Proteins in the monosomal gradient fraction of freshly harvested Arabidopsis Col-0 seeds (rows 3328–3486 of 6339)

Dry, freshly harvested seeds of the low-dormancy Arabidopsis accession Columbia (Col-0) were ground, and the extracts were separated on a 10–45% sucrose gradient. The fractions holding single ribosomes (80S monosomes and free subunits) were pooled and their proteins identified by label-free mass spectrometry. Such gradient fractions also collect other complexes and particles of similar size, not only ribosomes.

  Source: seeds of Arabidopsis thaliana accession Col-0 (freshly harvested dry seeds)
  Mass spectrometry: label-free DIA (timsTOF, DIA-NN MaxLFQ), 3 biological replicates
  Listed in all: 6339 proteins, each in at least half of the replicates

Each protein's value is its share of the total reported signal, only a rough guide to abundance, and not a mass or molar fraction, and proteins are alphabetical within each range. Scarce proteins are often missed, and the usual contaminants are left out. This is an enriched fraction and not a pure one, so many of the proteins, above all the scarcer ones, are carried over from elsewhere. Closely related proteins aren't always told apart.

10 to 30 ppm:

| Gene name | Protein name | Usual location |
| --- | --- | --- |
| AAE1 | Butanoate--CoA ligase AAE1 | peroxisome |
| ABCG34 | ABC transporter G family member 34 | membrane |
| ACA2 | Calcium-transporting ATPase 2, plasma membrane-type | endoplasmic reticulum |
| AHA11 | ATPase 11, plasma membrane-type | membrane |
| AHA6 | ATPase 6, plasma membrane-type | membrane |
| AHL11 | AT-hook motif nuclear-localized protein 11 | nucleus |
| ALAAT2 | Alanine aminotransferase 2, mitochondrial | mitochondrion |
| ALIS3 | ALA-interacting subunit 3 | Golgi and prevacuolar compartment membrane |
| APS2 | ATP sulfurylase 2 | plastid and chloroplast |
| AR401 | Protein-lysine N-methyltransferase At1g66680 |  |
| At1g14650 | Probable splicing factor 3A subunit 1 | nucleus |
| At1g18180 | 3-oxo-5-alpha-steroid 4-dehydrogenase (DUF1295) |  |
| At1g19710 | At1g19710 |  |
| At1g20050 | Probable 3-beta-hydroxysteroid-Delta(8),Delta(7)-isomerase | endoplasmic reticulum |
| At1g22750 | AT1G22750 protein |  |
| At1g27430 | GYF domain-containing protein |  |
| At1g29030 | Apoptosis inhibitory protein 5 (API5) |  |
| At1g36280 | Adenylosuccinate lyase |  |
| At1g36980 | Transmembrane 50A-like protein |  |
| At1g44960 | SNARE associated Golgi protein family |  |
| At1g55980 | FAD/NAD(P)-binding oxidoreductase family protein |  |
| At1g60420 | Probable nucleoredoxin 1 |  |
| At1g60690 | Probable aldo-keto reductase 3 |  |
| At1g65720 | At1g65720/F1E22_13 |  |
| At1g67600 | Acid phosphatase/vanadium-dependent haloperoxidase-related protein |  |
| At1g78140 | Uncharacterized methyltransferase At1g78140, chloroplastic | plastid and chloroplast |
| At2g02570 | Nucleic acid binding/RNA binding protein |  |
| At2g25940 | Vacuolar-processing enzyme alpha-isozyme | vacuole |
| At2g36580 | Pyruvate kinase |  |
| At2g37470 | Histone H2B.4 | nucleus and chromosome |
| At3g05625 | At3g05625 |  |
| At3g14040 | Pectin lyase-like superfamily protein |  |
| At3g15290 | 3-hydroxyacyl-CoA dehydrogenase family protein |  |
| At3g18430 | Calcineurin b subunit (Protein phosphatase 2b regulatory subunit)-like protein |  |
| At3g21360 | Clavaminate synthase-like protein At3g21360 |  |
| AT3G23760.1 | Transferring glycosyl group transferase |  |
| At3g44620 | acid phosphatase |  |
| At3g49470 | Nascent polypeptide-associated complex subunit alpha-like protein 2 |  |
| At3g51140 | DnaJ (DUF3353) |  |
| At3g54290 | At3g54290 |  |
| At3g60450 | Phosphoglycerate mutase family protein |  |
| At3g62110 | AT3g62110 |  |
| At4g09520 | Cofactor-independent phosphoglycerate mutase |  |
| At4g13720 | Inosine triphosphate pyrophosphatase | cytoplasm |
| At4g19900 | Uncharacterized protein At4g19900 |  |
| At4g24330 | At4g24330 |  |
| At4g27680 | 26S proteasome regulatory particle chain RPT6-like protein |  |
| At4g38760 | Nucleoporin (DUF3414) |  |
| At5g16890 | Exostosin family protein |  |
| At5g19580 | Glyoxal oxidase-related protein |  |
| At5g19680 | Protein phosphatase 1 regulatory inhibitor subunit PPP1R7 homolog |  |
| At5g20060 | Alpha/beta-Hydrolases superfamily protein |  |
| At5g23250 | Succinate--CoA ligase [ADP-forming] subunit alpha-2, mitochondrial | mitochondrion |
| At5g60760 | P-loop NTPase domain-containing protein LPA1 homolog 1 |  |
| B''BETA/B''GAMMA | Serine/threonine protein phosphatase 2A regulatory subunit B''beta |  |
| BIP3 | Heat shock 70 kDa protein BIP3 | endoplasmic reticulum and nucleus |
| BPM4 | BTB/POZ and MATH domain-containing protein 4 | cytoplasm |
| CGR3 | Probable pectin methylesterase CGR3 | Golgi |
| CM2 | Chorismate mutase 2 | cytoplasm and cytosol |
| COQ5 | 2-methoxy-6-polyprenyl-1,4-benzoquinol methylase, mitochondrial | mitochondrion |
| CPK21 | Calcium-dependent protein kinase 21 | cell membrane |
| CRCK3 | Calmodulin-binding receptor-like cytoplasmic kinase 3 | cytoplasm |
| CXXS1 | Thioredoxin-like protein CXXS1 | cytoplasm |
| CYP18-2 | Peptidyl-prolyl cis-trans isomerase CYP18-2 | cytoplasm |
| CYT1 | Mannose-1-phosphate guanylyltransferase 1 | cytoplasm and nucleus |
| CYTB5-B | Cytochrome b5 isoform B | endoplasmic reticulum |
| DEGP7 | Protease Do-like 7 | cytoplasm |
| DHNAT2 | 1,4-dihydroxy-2-naphthoyl-CoA thioesterase 2 | peroxisome |
| DJA6 | Chaperone protein dnaJ A6, chloroplastic | plastid and chloroplast |
| dl4665w | L-lactate dehydrogenase |  |
| DNAJ | At2g20560/T13C7.15 |  |
| DRM1 | Dormancy-associated protein 1 |  |
| DUT | Deoxyuridine 5'-triphosphate nucleotidohydrolase |  |
| EDA30 | Protein EMBRYO SAC DEVELOPMENT ARREST 30 | membrane |
| EGY3 | Probable zinc metallopeptidase EGY3, chloroplastic | plastid and chloroplast |
| EIF(ISO)4E | Eukaryotic translation initiation factor isoform 4E |  |
| EIF4B1 | Eukaryotic translation initiation factor 4B1 | nucleus |
| ESP4 | HEAT repeat-containing protein |  |
| ETFA | Electron transfer flavoprotein subunit alpha, mitochondrial | mitochondrion |
| EXL5 | Protein EXORDIUM-like 5 | secreted and extracellular space |
| F1P2.160 | Transcription regulator/ zinc ion binding protein |  |
| F20M13.200 | Choline transporter-like protein |  |
| F26A9.8 | At1g71690 |  |
| FLS1 | Flavonol synthase/flavanone 3-hydroxylase | cytoplasm and nucleus |
| G6PD4 | Inactive glucose-6-phosphate 1-dehydrogenase 4, chloroplastic | plastid and chloroplast |
| GAMMACAL2 | Gamma carbonic anhydrase-like 2, mitochondrial | mitochondrion |
| GB210 | Nuclear pore complex protein GP210 | nucleus and nuclear pore complex |
| GCP2 | Gamma-tubulin complex component 2 | cytoplasm and cytoskeleton |
| GCP3 | Gamma-tubulin complex component 3 | cytoplasm and cytoskeleton |
| GNT2 | Alpha-1,6-mannosyl-glycoprotein 2-beta-N-acetylglucosaminyltransferase | Golgi |
| HPD | 4-hydroxyphenylpyruvate dioxygenase | cytoplasm |
| ICU11 | 2-oxoglutarate and iron-dependent oxygenase domain-containing protein ICU11 | nucleus and nucleoplasm |
| IMK3 | Probable leucine-rich repeat receptor-like protein kinase IMK3 | cell membrane |
| ISPH | 4-hydroxy-3-methylbut-2-enyl diphosphate reductase, chloroplastic | plastid and chloroplast |
| LTP6 | Non-specific lipid-transfer protein 6 |  |
| MAF19.16 | At5g61220 |  |
| MAMYB | Transcription factor MAMYB | endoplasmic reticulum and nucleus |
| MCA1 | Protein MID1-COMPLEMENTING ACTIVITY 1 | cell membrane |
| MDAR4 | Monodehydroascorbate reductase 4, peroxisomal | peroxisome |
| MitHPPK/DHPS | Folate synthesis bifunctional protein, mitochondrial | mitochondrion |
| MNC17.8 | Proline-rich extensin-like family protein |  |
| MRF2 | MA3 DOMAIN-CONTAINING TRANSLATION REGULATORY FACTOR 2 | nucleus and cytoplasm |
| MRO11.20 | At5g23760 |  |
| MSRA5 | Peptide methionine sulfoxide reductase A5 |  |
| MTERF32 | At1g62120 |  |
| MTN1 | 5'-methylthioadenosine nucleosidase |  |
| MUD12.5 | At5g40080 |  |
| NTMC2T62 | Calcium-dependent lipid-binding (CaLB domain) family protein |  |
| NUDT1 | Nudix hydrolase 1 | cytoplasm |
| NUP133 | Nuclear pore complex protein NUP133 | nucleus and nuclear pore complex |
| NUP205 | Nuclear pore complex protein NUP205 | nucleus and nuclear pore complex |
| OPR1 | 12-oxophytodienoate reductase 1 | cytoplasm |
| OPT7 | Oligopeptide transporter 7 | membrane |
| OTU5 | OVARIAN TUMOR DOMAIN-containing deubiquitinating enzyme 5 |  |
| PANK2 | Pantothenate kinase 2 |  |
| PATROL1 | Protein unc-13 homolog | cytoplasm and cell membrane |
| PDC1 | Pyruvate decarboxylase 1 |  |
| PES | Pescadillo homolog | nucleus and nucleolus |
| PEX11D | Peroxisomal membrane protein 11D | peroxisome |
| PFD3 | Prefoldin subunit 3 | cytoplasm and nucleus |
| PGIP1 | Polygalacturonase inhibitor 1 | secreted and cell wall |
| PIRL3 | Plant intracellular Ras-group-related LRR protein 3 |  |
| PP2A1 | Serine/threonine-protein phosphatase PP2A-1 catalytic subunit | cytoplasm |
| PP2AB1 | Serine/threonine protein phosphatase 2A 55 kDa regulatory subunit B alpha isoform |  |
| PRA1E | PRA1 family protein E | endosome membrane |
| PRA1F3 | PRA1 family protein F3 | endoplasmic reticulum and membrane |
| PUR2 | Phosphoribosylamine--glycine ligase, chloroplastic | plastid and chloroplast |
| PUR3 | Phosphoribosylglycinamide formyltransferase, chloroplastic | plastid and chloroplast |
| PVA41 | Vesicle-associated protein 4-1 |  |
| QCR7-1 | Cytochrome b-c1 complex subunit 7-1, mitochondrial | mitochondrion |
| RAD52-1 | DNA repair RAD52-like protein 1, mitochondrial | mitochondrion and nucleus |
| REIL1 | Cytoplasmic 60S subunit biogenesis factor REI1 homolog 1 | cytoplasm |
| RFC4 | Replication factor C subunit 4 | nucleus |
| RGTA1 | Geranylgeranyl transferase type-2 subunit alpha 1 |  |
| RPN13 | 26S proteasome regulatory subunit RPN13 | cytoplasm and nucleus |
| SAM1 | S-adenosylmethionine synthase 1 | cytoplasm |
| SBE2.1 | 1,4-alpha-glucan-branching enzyme 2-1, chloroplastic/amyloplastic | plastid and chloroplast |
| SCPL26 | Serine carboxypeptidase-like 26 | secreted |
| SCPL7 | Serine carboxypeptidase-like 7 | secreted |
| SCY1 | Preprotein translocase subunit SCY1, chloroplastic | plastid and chloroplast |
| SHM7 | Serine hydroxymethyltransferase 7 | cytoplasm |
| SIRB | Sirohydrochlorin ferrochelatase, chloroplastic | plastid and chloroplast |
| SKIP16 | F-box protein SKIP16 |  |
| SKS2 | Monocopper oxidase-like protein SKS2 | cell membrane |
| SMC3 | Structural maintenance of chromosomes protein 3 | nucleus and cytoplasm |
| SPK1 | Guanine nucleotide exchange factor SPIKE 1 | cytoplasm and endoplasmic reticulum |
| STR10 | Rhodanese-like domain-containing protein 10 | membrane |
| SUO | Protein SUO |  |
| TH1 | Thiamine biosynthetic bifunctional enzyme TH1, chloroplastic | plastid and chloroplast |
| TOPP8 | Serine/threonine-protein phosphatase PP1 isozyme 8 | nucleus and cytoplasm |
| TRA1A | Phosphatidylinositol 3-and 4-kinase family protein with FAT domain-containing protein |  |
| TSB2 | Tryptophan synthase beta chain 2, chloroplastic | plastid and chloroplast |
| TTRAPPC2(L) | Trafficking protein particle complex subunit 2-like protein |  |
| UGLYAH | (S)-ureidoglycine aminohydrolase | endoplasmic reticulum |
| UGT71B2 | UDP-glycosyltransferase 71B2 |  |
| UGT85A5 | UDP-glycosyltransferase 85A5 |  |
| URH2 | Probable uridine nucleosidase 2 | cytoplasm and cytosol |
| VPS52 | Vacuolar protein sorting-associated protein 52 A | Golgi and endosome membrane |
| YY1 | Zinc finger transcription factor YY1 | nucleus |